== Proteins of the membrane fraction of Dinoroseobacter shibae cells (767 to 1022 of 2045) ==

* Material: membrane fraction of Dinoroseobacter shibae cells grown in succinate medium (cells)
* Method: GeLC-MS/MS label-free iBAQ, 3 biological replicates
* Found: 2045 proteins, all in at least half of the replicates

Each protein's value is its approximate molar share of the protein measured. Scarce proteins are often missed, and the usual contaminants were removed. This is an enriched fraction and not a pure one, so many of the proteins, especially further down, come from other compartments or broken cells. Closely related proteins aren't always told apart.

* Dshi_3515 hydroxyneurosporene methyltransferase[Dinoroseobacter shibae DFL-12 DSM 16493]  0.017%
* Dshi_3301 branched-chain amino acid aminotransferase[Dinoroseobacter shibae DFL-12 DSM 16493]  0.017%
* Dshi_2259 Uncharacterized protein  0.017%
* Dshi_0175 precorrin-3B C17-methyltransferase[Dinoroseobacter shibae DFL-12 DSM 16493]  0.017%
* Dshi_2695 putative aliphatic amidase expression-regulating[Dinoroseobacter shibae DFL-12 DSM 16493]  0.017%
* Dshi_0917 acriflavin resistance protein[Dinoroseobacter shibae DFL-12 DSM 16493]  0.017%
* Dshi_3861 UDP-glucose 6-dehydrogenase[Dinoroseobacter shibae DFL-12 DSM 16493]  0.017%
* lepA Elongation factor 4  0.017%
* Dshi_0320 glutamate/glutamine/aspartate/asparagine ABC[Dinoroseobacter shibae DFL-12 DSM 16493]  0.017%
* Dshi_1145 SURF1-like protein  0.017%
* Dshi_2269 TadE family protein  0.017%
* Dshi_3380 chemotaxis protein MotB[Dinoroseobacter shibae DFL-12 DSM 16493]  0.017%
* Dshi_0058 outer membrane lipoprotein carrier protein[Dinoroseobacter shibae DFL-12 DSM 16493]  0.017%
* Dshi_2344 integral membrane sensor signal transduction[Dinoroseobacter shibae DFL-12 DSM 16493]  0.017%
* mnmG tRNA uridine 5-carboxymethylaminomethyl modification enzyme MnmG  0.017%
* Dshi_1009 beta-ketoacyl synthase[Dinoroseobacter shibae DFL-12 DSM 16493]  0.017%
* pnp Polyribonucleotide nucleotidyltransferase  0.017%
* Dshi_0373 acyl-CoA synthetase[Dinoroseobacter shibae DFL-12 DSM 16493]  0.016%
* Dshi_3502 magnesium-chelatase 38 kDa subunit[Dinoroseobacter shibae DFL-12 DSM 16493]  0.016%
* Dshi_0790 Type IV pilus biogenesis  0.016%
* obg GTPase Obg  0.016%
* Dshi_1489 binding-protein-dependent transport systems[Dinoroseobacter shibae DFL-12 DSM 16493]  0.016%
* psuG Pseudouridine-5'-phosphate glycosidase  0.016%
* Dshi_2423 UDP-N-acetylglucosamine--N-acetylmuramyl-[Dinoroseobacter shibae DFL-12 DSM 16493]  0.016%
* Dshi_2413 DNA repair protein[Dinoroseobacter shibae DFL-12 DSM 16493]  0.016%
* Dshi_2816 DUF4153 domain-containing protein  0.016%
* Dshi_3017 aldehyde dehydrogenase[Dinoroseobacter shibae DFL-12 DSM 16493]  0.016%
* Dshi_3098 Uncharacterized protein  0.016%
* Dshi_2289 amidohydrolase[Dinoroseobacter shibae DFL-12 DSM 16493]  0.016%
* Dshi_2233 poly-beta-hydroxybutyrate polymerase[Dinoroseobacter shibae DFL-12 DSM 16493]  0.016%
* Dshi_3316 phosphoserine phosphatase[Dinoroseobacter shibae DFL-12 DSM 16493]  0.016%
* Dshi_3866 glycosyl transferase group 1 domain protein[Dinoroseobacter shibae DFL-12 DSM 16493]  0.016%
* Dshi_3832 glucosylglycerol-phosphate synthase[Dinoroseobacter shibae DFL-12 DSM 16493]  0.016%
* Dshi_2679 putative ABC transporter permease[Dinoroseobacter shibae DFL-12 DSM 16493]  0.016%
* Dshi_0050 protein of unknown function DUF955[Dinoroseobacter shibae DFL-12 DSM 16493]  0.016%
* Dshi_0999 bile acid:sodium symporter[Dinoroseobacter shibae DFL-12 DSM 16493]  0.016%
* Dshi_3427 lipopolysaccharide 1[Dinoroseobacter shibae DFL-12 DSM 16493]  0.016%
* Dshi_3980 VirB8 family protein[Dinoroseobacter shibae DFL-12 DSM 16493]  0.016%
* Dshi_1197 integral membrane sensor signal transduction[Dinoroseobacter shibae DFL-12 DSM 16493]  0.016%
* Dshi_2264 putative sarcosine oxidase[Dinoroseobacter shibae DFL-12 DSM 16493]  0.016%
* Dshi_1357 ABC transporter related[Dinoroseobacter shibae DFL-12 DSM 16493]  0.016%
* Dshi_0858 ABC transporter related[Dinoroseobacter shibae DFL-12 DSM 16493]  0.016%
* Dshi_1747 acylating methylmalonate-semialdehyde[Dinoroseobacter shibae DFL-12 DSM 16493]  0.016%
* ilvD Dihydroxy-acid dehydratase  0.016%
* Dshi_2627 Putative NAD(P)H nitroreductase  0.015%
* ydiU Protein nucleotidyltransferase YdiU  0.015%
* aroC Chorismate synthase  0.015%
* Dshi_0157 cob(I)alamin adenosyltransferase[Dinoroseobacter shibae DFL-12 DSM 16493]  0.015%
* Dshi_3294 1-deoxy-D-xylulose-5-phosphate synthase[Dinoroseobacter shibae DFL-12 DSM 16493]  0.015%
* Dshi_1928 Uncharacterized protein  0.015%
* Dshi_3867 Uncharacterized protein  0.015%
* Dshi_1540 protease[Dinoroseobacter shibae DFL-12 DSM 16493]  0.015%
* nuoH NADH-quinone oxidoreductase subunit H  0.015%
* Dshi_0060 aminotransferase class I and II[Dinoroseobacter shibae DFL-12 DSM 16493]  0.015%
* Dshi_2392 putative[Dinoroseobacter shibae DFL-12 DSM 16493]  0.015%
* Dshi_3259 Uncharacterized protein  0.015%
* Dshi_1728 arginyl-tRNA synthetase[Dinoroseobacter shibae DFL-12 DSM 16493]  0.015%
* Dshi_3792 extracellular solute-binding protein family 5[Dinoroseobacter shibae DFL-12 DSM 16493]  0.015%
* Dshi_0626 basic organic compound ABC-transporter[Dinoroseobacter shibae DFL-12 DSM 16493]  0.015%
* Dshi_1049 short-chain dehydrogenase/reductase SDR[Dinoroseobacter shibae DFL-12 DSM 16493]  0.015%
* Dshi_3322 transcriptional regulator[Dinoroseobacter shibae DFL-12 DSM 16493]  0.015%
* Dshi_0652 Polyketide cyclase/dehydrase  0.015%
* Dshi_1861 Uncharacterized protein  0.015%
* Dshi_0645 TRAP-type uncharacterized transport system  0.015%
* Dshi_3495 putative SCP-like extracellular protein[Dinoroseobacter shibae DFL-12 DSM 16493]  0.015%
* Dshi_3986 Rad50/SbcC-type AAA domain-containing protein  0.015%
* Dshi_1603 putative thioesterase superfamily protein[Dinoroseobacter shibae DFL-12 DSM 16493]  0.015%
* Dshi_1541 putative amidohydrolase 3[Dinoroseobacter shibae DFL-12 DSM 16493]  0.015%
* Dshi_2866 Succinate dehydrogenase hydrophobic membrane anchor subunit  0.015%
* Dshi_0267 Parvulin-like PPIase  0.015%
* Dshi_0646 TRAP-type uncharacterized transport system, fused permease components  0.015%
* Dshi_4145 glycosyl transferase family 2[Dinoroseobacter shibae DFL-12 DSM 16493]  0.015%
* Dshi_0803 TRAP dicarboxylate transporter- DctP subunit[Dinoroseobacter shibae DFL-12 DSM 16493]  0.014%
* Dshi_2949 putative Vitamin B12-dependent ribonucleotide[Dinoroseobacter shibae DFL-12 DSM 16493]  0.014%
* Dshi_3406 ErfK/YbiS/YcfS/YnhG family protein[Dinoroseobacter shibae DFL-12 DSM 16493]  0.014%
* Dshi_0630 glycerol-3-phosphate dehydrogenase[Dinoroseobacter shibae DFL-12 DSM 16493]  0.014%
* Dshi_2861 succinate dehydrogenase[Dinoroseobacter shibae DFL-12 DSM 16493]  0.014%
* Dshi_2704 porphobilinogen deaminase[Dinoroseobacter shibae DFL-12 DSM 16493]  0.014%
* Dshi_2357 acyl-CoA dehydrogenase[Dinoroseobacter shibae DFL-12 DSM 16493]  0.014%
* Dshi_2404 glycyl-tRNA synthetase alpha chain[Dinoroseobacter shibae DFL-12 DSM 16493]  0.014%
* Dshi_0823 two component, sigma54 specific, transcriptional[Dinoroseobacter shibae DFL-12 DSM 16493]  0.014%
* Dshi_2836 tryptophanyl-tRNA synthetase[Dinoroseobacter shibae DFL-12 DSM 16493]  0.014%
* Dshi_1339 short-chain dehydrogenase/reductase SDR[Dinoroseobacter shibae DFL-12 DSM 16493]  0.014%
* Dshi_3393 3-isopropylmalate dehydrogenase[Dinoroseobacter shibae DFL-12 DSM 16493]  0.014%
* Dshi_1609 shikimate kinase[Dinoroseobacter shibae DFL-12 DSM 16493]  0.014%
* Dshi_1918 putative modification methylase[Dinoroseobacter shibae DFL-12 DSM 16493]  0.014%
* Dshi_1487 oligopeptide/dipeptide ABC transporter[Dinoroseobacter shibae DFL-12 DSM 16493]  0.014%
* Dshi_0808 MltA-interacting MipA family protein[Dinoroseobacter shibae DFL-12 DSM 16493]  0.014%
* rlmH Ribosomal RNA large subunit methyltransferase H  0.014%
* Dshi_2226 glutamine synthetase family protein[Dinoroseobacter shibae DFL-12 DSM 16493]  0.014%
* Dshi_2180 3-oxoacyl-[acyl-carrier-protein] synthase 2[Dinoroseobacter shibae DFL-12 DSM 16493]  0.014%
* Dshi_3487 33 kDa chaperonin[Dinoroseobacter shibae DFL-12 DSM 16493]  0.014%
* Dshi_1560 Outer membrane protein beta-barrel domain-containing protein  0.014%
* Dshi_3831 sucrose-6F-phosphate phosphohydrolase[Dinoroseobacter shibae DFL-12 DSM 16493]  0.014%
* Dshi_4213 partitioning protein ParA[Dinoroseobacter shibae DFL-12 DSM 16493]  0.014%
* metAA Homoserine O-acetyltransferase  0.014%
* Dshi_0583 2-dehydro-3-deoxyphosphooctonate aldolase[Dinoroseobacter shibae DFL-12 DSM 16493]  0.014%
* rsmA Ribosomal RNA small subunit methyltransferase A  0.013%
* Dshi_0537 carbohydrate kinase FGGY[Dinoroseobacter shibae DFL-12 DSM 16493]  0.013%
* pheS Phenylalanine--tRNA ligase alpha subunit  0.013%
* Dshi_1110 conserved hypothetical protein[Dinoroseobacter shibae DFL-12 DSM 16493]  0.013%
* Dshi_3044 feruloyl esterase[Dinoroseobacter shibae DFL-12 DSM 16493]  0.013%
* Dshi_3773 two component integral membrane sensor signal[Dinoroseobacter shibae DFL-12 DSM 16493]  0.013%
* Dshi_2000 D-xylose-binding periplasmic protein xylF[Dinoroseobacter shibae DFL-12 DSM 16493]  0.013%
* Dshi_1610 Antifreeze glycopeptide polyprotein  0.013%
* Dshi_4160 light-dependent protochlorophyllide reductase[Dinoroseobacter shibae DFL-12 DSM 16493]  0.013%
* argH Argininosuccinate lyase  0.013%
* Dshi_4080 thiamine biosynthesis protein ThiC[Dinoroseobacter shibae DFL-12 DSM 16493]  0.013%
* Dshi_1520 high-affinity branched-chain amino acid[Dinoroseobacter shibae DFL-12 DSM 16493]  0.013%
* Dshi_2399 putative dihydroneopterin aldolase[Dinoroseobacter shibae DFL-12 DSM 16493]  0.013%
* Dshi_3333 UPF0246 protein Dshi_3333  0.013%
* Dshi_3557 putative CBS domain and cyclic[Dinoroseobacter shibae DFL-12 DSM 16493]  0.013%
* Dshi_2389 putative transcriptional regulator[Dinoroseobacter shibae DFL-12 DSM 16493]  0.013%
* Dshi_1123 tetratricopeptide TPR_2 repeat protein[Dinoroseobacter shibae DFL-12 DSM 16493]  0.013%
* Dshi_3419 amidase[Dinoroseobacter shibae DFL-12 DSM 16493]  0.013%
* Dshi_3834 signal transduction histidine kinase[Dinoroseobacter shibae DFL-12 DSM 16493]  0.013%
* Dshi_5003 AB hydrolase-1 domain-containing protein  0.013%
* Dshi_2382 Uncharacterized protein  0.013%
* Dshi_3541 putative photosynthetic complex assembly[Dinoroseobacter shibae DFL-12 DSM 16493]  0.013%
* Dshi_3274 Uncharacterized protein  0.013%
* Dshi_0410 Uncharacterized protein  0.013%
* Dshi_1566 GTP-binding protein[Dinoroseobacter shibae DFL-12 DSM 16493]  0.013%
* Dshi_0559 protein of unknown function DUF1636[Dinoroseobacter shibae DFL-12 DSM 16493]  0.013%
* Dshi_4055 cytochrome c biogenesis protein DsbD[Dinoroseobacter shibae DFL-12 DSM 16493]  0.013%
* Dshi_1521 putative high-affinity branched-chain amino acid[Dinoroseobacter shibae DFL-12 DSM 16493]  0.013%
* Dshi_1071 protein of unknown function DUF74[Dinoroseobacter shibae DFL-12 DSM 16493]  0.013%
* Dshi_0059 DNA translocase[Dinoroseobacter shibae DFL-12 DSM 16493]  0.013%
* Dshi_0675 gamma-glutamyltransferase[Dinoroseobacter shibae DFL-12 DSM 16493]  0.012%
* Dshi_2651 Purine nucleoside phosphorylase  0.012%
* rplT Large ribosomal subunit protein bL20  0.012%
* Dshi_1120 ATPase  0.012%
* Dshi_2740 Lipoprotein  0.012%
* Dshi_2227 putative FAD dependent oxidoreductase[Dinoroseobacter shibae DFL-12 DSM 16493]  0.012%
* Dshi_2760 putative phosphoglycolate phosphatase[Dinoroseobacter shibae DFL-12 DSM 16493]  0.012%
* rpmC Large ribosomal subunit protein uL29  0.012%
* Dshi_4135 coenzyme F420 hydrogenase/dehydrogenase, beta[Dinoroseobacter shibae DFL-12 DSM 16493]  0.012%
* Dshi_2649 prolipoprotein diacylglyceryl transferase[Dinoroseobacter shibae DFL-12 DSM 16493]  0.012%
* Dshi_3118 Protein BatD  0.012%
* Dshi_2183 malonyl CoA-acyl carrier protein transacylase[Dinoroseobacter shibae DFL-12 DSM 16493]  0.012%
* Dshi_2909 DNA polymerase I[Dinoroseobacter shibae DFL-12 DSM 16493]  0.012%
* Dshi_0114 pyridine nucleotide-disulphide oxidoreductase[Dinoroseobacter shibae DFL-12 DSM 16493]  0.012%
* Dshi_2886 dihydrolipoyl dehydrogenase[Dinoroseobacter shibae DFL-12 DSM 16493]  0.012%
* Dshi_1332 beta-lactamase domain protein[Dinoroseobacter shibae DFL-12 DSM 16493]  0.012%
* Dshi_1174 Integral membrane protein  0.012%
* Dshi_3420 glycerol kinase[Dinoroseobacter shibae DFL-12 DSM 16493]  0.012%
* Dshi_2582 LAO/AO transport system kinase[Dinoroseobacter shibae DFL-12 DSM 16493]  0.012%
* Dshi_3928 homocysteine S-methyltransferase[Dinoroseobacter shibae DFL-12 DSM 16493]  0.012%
* Dshi_1809 UvrABC system protein A[Dinoroseobacter shibae DFL-12 DSM 16493]  0.012%
* idi Isopentenyl-diphosphate Delta-isomerase  0.012%
* Dshi_1886 putative Exodeoxyribonuclease III[Dinoroseobacter shibae DFL-12 DSM 16493]  0.012%
* Dshi_2957 DNA polymerase III subunit alpha[Dinoroseobacter shibae DFL-12 DSM 16493]  0.012%
* Dshi_2797 carbohydrate kinase[Dinoroseobacter shibae DFL-12 DSM 16493]  0.012%
* mnmE tRNA modification GTPase MnmE  0.012%
* Dshi_3157 TRAP transporter - DctP subunit[Dinoroseobacter shibae DFL-12 DSM 16493]  0.012%
* Dshi_3588 arabinose-5-phosphate isomerase[Dinoroseobacter shibae DFL-12 DSM 16493]  0.012%
* Dshi_0117 methionine aminopeptidase, type I[Dinoroseobacter shibae DFL-12 DSM 16493]  0.012%
* Dshi_3299 DNA-binding response regulator PetR[Dinoroseobacter shibae DFL-12 DSM 16493]  0.012%
* Dshi_0857 transglutaminase domain protein[Dinoroseobacter shibae DFL-12 DSM 16493]  0.012%
* Dshi_1797 Uncharacterized protein  0.012%
* hisS Histidine--tRNA ligase  0.012%
* Dshi_1650 inner membrane ABC transporter permease protein[Dinoroseobacter shibae DFL-12 DSM 16493]  0.012%
* Dshi_1704 putative high-affinity zinc uptake system[Dinoroseobacter shibae DFL-12 DSM 16493]  0.012%
* Dshi_3513 methoxyneurosporene dehydrogenase[Dinoroseobacter shibae DFL-12 DSM 16493]  0.012%
* Dshi_1004 acyl-CoA dehydrogenase domain protein[Dinoroseobacter shibae DFL-12 DSM 16493]  0.012%
* Dshi_0209 Nucleotide-binding protein Dshi_0209  0.012%
* Dshi_2674 two component transcriptional regulator[Dinoroseobacter shibae DFL-12 DSM 16493]  0.012%
* Dshi_4052 cytochrome c biogenesis protein CcmG[Dinoroseobacter shibae DFL-12 DSM 16493]  0.012%
* Dshi_4149 transferase hexapeptide repeat containing[Dinoroseobacter shibae DFL-12 DSM 16493]  0.012%
* Dshi_1743 N-acetyltransferase domain-containing protein  0.011%
* Dshi_3331 beta-ketothiolase[Dinoroseobacter shibae DFL-12 DSM 16493]  0.011%
* Dshi_1598 inner membrane ABC-transporter permease protein[Dinoroseobacter shibae DFL-12 DSM 16493]  0.011%
* Dshi_3077 Uncharacterized protein  0.011%
* Dshi_1080 integral membrane sensor signal transduction[Dinoroseobacter shibae DFL-12 DSM 16493]  0.011%
* Dshi_3116 von Willebrand factor type A domain protein[Dinoroseobacter shibae DFL-12 DSM 16493]  0.011%
* Dshi_1965 Sulfotransferase  0.011%
* Dshi_0371 short-chain dehydrogenase/reductase SDR[Dinoroseobacter shibae DFL-12 DSM 16493]  0.011%
* Dshi_1189 permease YjgP/YjgQ family protein[Dinoroseobacter shibae DFL-12 DSM 16493]  0.011%
* Dshi_1222 short-chain dehydrogenase/reductase SDR[Dinoroseobacter shibae DFL-12 DSM 16493]  0.011%
* Dshi_2696 inner-membrane translocator[Dinoroseobacter shibae DFL-12 DSM 16493]  0.011%
* Dshi_3868 UDP-glucose 4-epimerase[Dinoroseobacter shibae DFL-12 DSM 16493]  0.011%
* Dshi_2379 ABC transporter permease  0.011%
* Dshi_0195 DUF2062 domain-containing protein  0.011%
* Dshi_1958 putative NAD-dependent epimerase/dehydratase[Dinoroseobacter shibae DFL-12 DSM 16493]  0.011%
* Dshi_2634 Uncharacterized protein  0.011%
* Dshi_1724 putative segregation and condensation protein B[Dinoroseobacter shibae DFL-12 DSM 16493]  0.011%
* Dshi_3261 Magnesium transporter MgtE intracellular domain-containing protein  0.011%
* Dshi_1380 FAD linked oxidase domain protein[Dinoroseobacter shibae DFL-12 DSM 16493]  0.011%
* Dshi_1855 cytochrome c biogenesis ATP-binding export[Dinoroseobacter shibae DFL-12 DSM 16493]  0.011%
* Dshi_1500 outer membrane chaperone Skp[Dinoroseobacter shibae DFL-12 DSM 16493]  0.011%
* Dshi_2662 Solute-binding protein family 3/N-terminal domain-containing protein  0.011%
* Dshi_0758 transcriptional regulator[Dinoroseobacter shibae DFL-12 DSM 16493]  0.011%
* Dshi_3382 protein of unknown function DUF490[Dinoroseobacter shibae DFL-12 DSM 16493]  0.011%
* Dshi_3978 lytic transglycosylase catalytic[Dinoroseobacter shibae DFL-12 DSM 16493]  0.011%
* Dshi_3348 rhodanese domain protein[Dinoroseobacter shibae DFL-12 DSM 16493]  0.011%
* Dshi_3951 apolipoprotein N-acyltransferase[Dinoroseobacter shibae DFL-12 DSM 16493]  0.011%
* Dshi_1879 VWA containing CoxE family protein  0.011%
* Dshi_1000 AMP-dependent synthetase and ligase[Dinoroseobacter shibae DFL-12 DSM 16493]  0.011%
* Dshi_3032 heparinase II/III family protein[Dinoroseobacter shibae DFL-12 DSM 16493]  0.011%
* Dshi_1497 1-deoxy-D-xylulose 5-phosphate reductoisomerase[Dinoroseobacter shibae DFL-12 DSM 16493]  0.011%
* Dshi_3078 AzlC family protein[Dinoroseobacter shibae DFL-12 DSM 16493]  0.011%
* Dshi_3008 ABC transporter related[Dinoroseobacter shibae DFL-12 DSM 16493]  0.011%
* Dshi_3238 Nitrogen regulatory protein P-II  0.011%
* leuS Leucine--tRNA ligase  0.011%
* Dshi_1794 aminotransferase[Dinoroseobacter shibae DFL-12 DSM 16493]  0.011%
* pgk Phosphoglycerate kinase  0.011%
* Dshi_3128 sugar ABC transporter[Dinoroseobacter shibae DFL-12 DSM 16493]  0.011%
* Dshi_1940 ABC transporter ATP binding protein[Dinoroseobacter shibae DFL-12 DSM 16493]  0.011%
* Dshi_1106 Uncharacterized protein  0.011%
* Dshi_0502 cytoplasmic chaperone TorD family protein[Dinoroseobacter shibae DFL-12 DSM 16493]  0.011%
* Dshi_3076 transcription elongation factor GreA[Dinoroseobacter shibae DFL-12 DSM 16493]  0.011%
* Dshi_1547 putative carbohydrate kinase[Dinoroseobacter shibae DFL-12 DSM 16493]  0.011%
* Dshi_3260 chemotaxis protein MotA[Dinoroseobacter shibae DFL-12 DSM 16493]  0.011%
* aroA 3-phosphoshikimate 1-carboxyvinyltransferase  0.011%
* Dshi_3687 cobalt transport protein[Dinoroseobacter shibae DFL-12 DSM 16493]  0.011%
* Dshi_3058 TIGR02302 family protein  0.011%
* Dshi_2311 bifunctional protein[Dinoroseobacter shibae DFL-12 DSM 16493]  0.011%
* Dshi_0292 Fe2OG dioxygenase domain-containing protein  0.011%
* Dshi_3219 CRISPR-associated protein[Dinoroseobacter shibae DFL-12 DSM 16493]  0.011%
* Dshi_1543 PNPLA domain-containing protein  0.011%
* Dshi_2039 malate/L-lactate dehydrogenase family protein[Dinoroseobacter shibae DFL-12 DSM 16493]  0.011%
* Dshi_1606 single stranded DNA-binding protein[Dinoroseobacter shibae DFL-12 DSM 16493]  0.01%
* Dshi_0916 efflux transporter[Dinoroseobacter shibae DFL-12 DSM 16493]  0.01%
* Dshi_1723 2-deoxycytidine 5-triphosphate deaminase[Dinoroseobacter shibae DFL-12 DSM 16493]  0.01%
* Dshi_0540 NnrU family protein[Dinoroseobacter shibae DFL-12 DSM 16493]  0.01%
* Dshi_1146 threonine synthase[Dinoroseobacter shibae DFL-12 DSM 16493]  0.01%
* Dshi_4150 Sulfotransferase family protein  0.01%
* Dshi_4139 GDP-mannose 4,6-dehydratase[Dinoroseobacter shibae DFL-12 DSM 16493]  0.01%
* infB Translation initiation factor IF-2  0.01%
* Dshi_3341 ribosomal protein S6 modification protein[Dinoroseobacter shibae DFL-12 DSM 16493]  0.01%
* Dshi_0571 hemin import ATP-binding protein hmuV[Dinoroseobacter shibae DFL-12 DSM 16493]  0.01%
* Dshi_2130 putative colicin V production protein[Dinoroseobacter shibae DFL-12 DSM 16493]  0.01%
* Dshi_1532 histidine kinase[Dinoroseobacter shibae DFL-12 DSM 16493]  0.01%
* Dshi_3583 SSU ribosomal protein S30P / sigma 54 modulation[Dinoroseobacter shibae DFL-12 DSM 16493]  0.01%
* Dshi_3026 pyruvate dehydrogenase complex repressor[Dinoroseobacter shibae DFL-12 DSM 16493]  0.01%
* Dshi_3337 major facilitator superfamily (MFS) transporter[Dinoroseobacter shibae DFL-12 DSM 16493]  0.01%
* Dshi_3210 putative phospholipase D protein[Dinoroseobacter shibae DFL-12 DSM 16493]  0.01%
* Dshi_2351 XdhC/CoxI family protein  0.01%
* Dshi_1058 acyl-CoA dehydrogenase domain protein[Dinoroseobacter shibae DFL-12 DSM 16493]  0.01%
* Dshi_3645 VirB8 family protein[Dinoroseobacter shibae DFL-12 DSM 16493]  0.01%
* Dshi_2314 putative cysteine synthase A[Dinoroseobacter shibae DFL-12 DSM 16493]  0.01%
* Dshi_0780 alpha/beta hydrolase fold protein[Dinoroseobacter shibae DFL-12 DSM 16493]  0.01%
* Dshi_4051 cytochrome c biogenesis protein CcmF[Dinoroseobacter shibae DFL-12 DSM 16493]  0.01%
* Dshi_3514 geranylgeranyl pyrophosphate synthetase[Dinoroseobacter shibae DFL-12 DSM 16493]  0.0099%
* Dshi_1921 histidine kinase[Dinoroseobacter shibae DFL-12 DSM 16493]  0.0099%
* Dshi_3576 glycosyl transferase[Dinoroseobacter shibae DFL-12 DSM 16493]  0.0098%
* Dshi_3494 ErfK/YbiS/YcfS/YnhG family protein[Dinoroseobacter shibae DFL-12 DSM 16493]  0.0098%
* Dshi_1552 3-oxo-tetronate kinase  0.0098%
* Dshi_3930 transcriptional regulator[Dinoroseobacter shibae DFL-12 DSM 16493]  0.0098%
* Dshi_2483 DNA helicase II[Dinoroseobacter shibae DFL-12 DSM 16493]  0.0098%
* gltX2 Glutamate--tRNA ligase 2  0.0098%
* Dshi_3435 aminoglycoside phosphotransferase[Dinoroseobacter shibae DFL-12 DSM 16493]  0.0097%
* Dshi_2784 Excalibur calcium-binding domain-containing protein  0.0097%
* Dshi_0390 D-ribose-binding periplasmic protein precursor[Dinoroseobacter shibae DFL-12 DSM 16493]  0.0097%
* Dshi_0786 transcriptional regulator[Dinoroseobacter shibae DFL-12 DSM 16493]  0.0097%
* Dshi_3809 multisubunit cation/H+ antiporter[Dinoroseobacter shibae DFL-12 DSM 16493]  0.0097%
* Dshi_0539 oxidoreductase[Dinoroseobacter shibae DFL-12 DSM 16493]  0.0096%